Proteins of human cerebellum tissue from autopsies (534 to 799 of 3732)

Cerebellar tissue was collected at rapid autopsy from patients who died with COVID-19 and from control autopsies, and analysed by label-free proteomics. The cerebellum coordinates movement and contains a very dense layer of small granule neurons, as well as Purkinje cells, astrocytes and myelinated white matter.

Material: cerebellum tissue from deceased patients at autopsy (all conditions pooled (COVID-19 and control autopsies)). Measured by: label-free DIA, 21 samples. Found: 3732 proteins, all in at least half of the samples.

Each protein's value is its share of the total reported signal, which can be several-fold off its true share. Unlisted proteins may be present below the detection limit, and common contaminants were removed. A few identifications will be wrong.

  GARS1	0.031%
  GANAB	0.031%
  PCBP1	0.031%
  SLC2A3	0.031%
  PTGES3	0.031%
  FKBP4	0.03%
  IGKC	0.03%
  SH3BGRL3	0.03%, detected in 19 of 21
  NEGR1	0.03%
  DNAJC5	0.03%
  RPL28	0.03%
  HSPE1	0.03%
  ATP2B1	0.03%
  CAMK2G	0.03%
  EIF4A2	0.03%
  OPA1	0.03%
  RPS14	0.03%
  RAB35	0.03%
  HSPA12A	0.03%
  SRSF7	0.03%
  PAFAH1B3	0.029%
  FUNDC2	0.029%
  HADH	0.029%
  PDHB	0.029%
  MPP2	0.029%
  GDAP1	0.029%
  GABRA1	0.029%
  PAFAH1B1	0.029%
  MAP1A	0.029%
  GPX4	0.029%
  PDXK	0.029%
  AP2A1	0.029%
  ATP6V1D	0.029%
  CCT2	0.029%
  GDI2	0.029%
  PCBP2	0.029%
  ATP2B4	0.029%
  XRCC5	0.028%
  CAND2/CAND1	0.028%
  SEPTIN11	0.028%
  LETM1	0.028%
  RPL23A	0.028%
  DDX39A/DDX39B	0.028%
  MPC2	0.028%
  DYNC1LI1	0.028%
  PLPP3	0.028%
  GRID2	0.028%
  A2M	0.028%
  HNRNPUL2	0.028%
  NUDC	0.028%
  PSMA7	0.028%
  IMPA1	0.028%
  GRHPR	0.027%
  PRKACA/PRKACB	0.027%
  CALB2	0.027%
  RAB6B	0.027%
  RPL3	0.027%
  TMEM65	0.027%
  PIN1	0.027%
  KCTD12	0.027%
  AGRN	0.027%
  ARL8B	0.027%
  HINT1	0.027%
  MT-ATP6	0.027%
  PRKCA	0.027%
  DDB1	0.027%
  COX6C	0.027%
  MTCH2	0.027%
  MAP2K1	0.027%
  NARS1	0.026%
  SNRPD3	0.026%
  PHGDH	0.026%
  PSMB6	0.026%
  CAPN1	0.026%
  FLOT2	0.026%
  ELOC	0.026%
  NCAN	0.026%
  RPL34	0.026%
  ANK2	0.026%
  PYGM	0.026%
  EIF4A1/EIF4A2	0.026%
  COX7A2	0.026%
  STIP1	0.026%
  PSMA4	0.026%
  CCT7	0.026%
  CAMK2B	0.026%
  GNAI3	0.026%
  AHCY	0.026%
  RAB18	0.025%
  PCCB	0.025%
  RPS3	0.025%
  MCAM	0.025%
  GSTO1	0.025%
  GMFB	0.025%
  PCMT1	0.025%
  SKP1	0.025%
  ORM1	0.025%
  FABP3	0.025%
  MYO5A	0.025%
  DAO	0.025%
  FTL	0.025%
  CYB5R3	0.024%
  RPS3A	0.024%
  LTA4H	0.024%
  ARPC3	0.024%
  SNTA1	0.024%
  CYCS	0.024%
  MATR3	0.024%
  GNAQ	0.024%
  HMGB2	0.024%
  MCU	0.024%
  DHX9	0.024%
  PRPF19	0.024%
  RPS15A	0.024%
  HACD3	0.024%
  PC	0.024%
  MAPK3	0.024%
  APOD	0.024%
  NDUFA12	0.024%
  GRM1	0.024%
  PSAT1	0.024%
  RPL11	0.024%
  ACLY	0.024%
  CNDP2	0.024%
  ATP6V1C1	0.024%
  RACK1	0.024%
  NDUFA9	0.023%
  UGP2	0.023%
  SLC3A2	0.023%
  SACM1L	0.023%
  NUDT3	0.023%
  C3	0.023%
  CSRP1	0.023%
  RPS20	0.023%
  CDIPT	0.023%
  CAMK4	0.023%
  IDH3G	0.023%
  SNRPGP15/SNRPG	0.023%
  NME3	0.023%
  HNRNPA0	0.023%
  NUTF2	0.023%
  NDUFB3	0.023%
  MAPRE3	0.023%
  CHMP6	0.022%
  RPL27A	0.022%
  PRUNE2	0.022%
  PHYHIPL	0.022%
  ADD2	0.022%
  EIF2S1	0.022%
  CADPS2	0.022%
  CADPS	0.022%
  ALDH1L1	0.022%
  NDUFA10	0.022%
  MAOA	0.022%
  OMG	0.022%
  SCAMP5	0.022%
  ATP5F1D	0.022%
  CAMK2A	0.021%
  IGLON5	0.021%
  HSPA4L	0.021%
  SNRPD2	0.021%
  SOD2	0.021%
  ANXA7	0.021%
  MARCKSL1	0.021%
  SEPTIN6	0.021%
  DPYSL4	0.021%
  EEF1B2	0.021%
  MAP2K2	0.021%
  CYC1	0.021%
  RAB21	0.021%
  FLOT1	0.021%
  RPS23	0.021%
  ATP6V1H	0.021%
  SCN2B	0.021%
  RAB5A	0.021%
  PSMA5	0.021%
  NCAM2	0.021%
  GABRB2	0.021%
  RPL17	0.02%
  ATP5MK	0.02%
  SEPTIN2	0.02%
  RPN1	0.02%
  NDRG4	0.02%
  REEP5	0.02%
  SND1	0.02%
  RPL27	0.02%
  AFG3L2	0.02%
  CAPN2	0.02%
  AP1B1	0.02%
  TFG	0.02%
  YKT6	0.02%
  PAFAH1B2	0.02%
  ESD	0.02%
  NDUFS7	0.02%
  PRKDC	0.02%
  EIF4A3	0.02%
  RPS16	0.02%
  GNB2	0.02%
  CHCHD3	0.02%
  UBE2N	0.02%
  SERPINB6	0.02%
  PSMA1	0.02%
  RPL29	0.02%
  TPM1	0.02%
  SUMO3/SUMO2	0.019%
  DNAJB2	0.019%
  HSPB1	0.019%
  SHANK3/SHANK2/SHANK1	0.019%
  MYH10	0.019%
  RTCB	0.019%
  RPL10	0.019%
  PCCA	0.019%
  DHRS7	0.019%
  ACAA2	0.019%
  CAB39	0.019%
  DYNLL1/DYNLL2	0.019%
  NME2	0.019%
  RPH3A	0.019%
  OGDH	0.019%
  RPS2	0.019%
  RPL18	0.019%
  TF	0.019%
  NECAP1	0.019%
  SSB	0.019%
  UBE2V1/UBE2V2	0.019%
  WBP2	0.019%
  PAICS	0.019%
  SCN2A	0.019%
  MRAS	0.019%
  SLC25A22	0.019%
  DARS1	0.018%
  SCCPDH	0.018%
  CORO1B	0.018%
  PPM1H	0.018%
  VAPA	0.018%
  TFAM	0.018%
  TRA2B	0.018%
  GSR	0.018%
  OLA1	0.018%
  EIF4B	0.018%
  TSN	0.018%
  RPL13	0.018%
  RRAS/RRAS2	0.018%
  ATP2B3	0.018%
  GATD3	0.018%
  CORO1C	0.018%
  DHX15	0.018%
  AP1G1	0.018%
  SYNJ1	0.018%
  CLTA	0.018%
  MTSS2	0.018%
  NDUFB5	0.018%
  LYN	0.018%
  CTNNB1	0.018%
  PACSIN2	0.018%
  PSMB4	0.017%
  HNRNPM	0.017%
  LIN7A/LIN7C	0.017%
  PRNP	0.017%
  BRI3BP	0.017%, detected in 19 of 21
  KPNB1	0.017%
  DIP2B	0.017%
  NAPG	0.017%
  ADAM22	0.017%
  SHMT2	0.017%
  NDUFA2	0.017%